## Felis catus YKT6 (YKT6 v-SNARE homolog)

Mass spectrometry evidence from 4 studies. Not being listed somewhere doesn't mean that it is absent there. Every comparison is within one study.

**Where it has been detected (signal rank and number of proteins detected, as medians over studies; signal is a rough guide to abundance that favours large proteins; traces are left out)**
- blood serum | no. 260 of 1600 (1 study)
- skeletal muscle | no. 960 of 2100 (1 study)
- renal cortex | no. 1700 of 2600 (1 study)
- oocytes | no. 2100 of 3200 (1 study)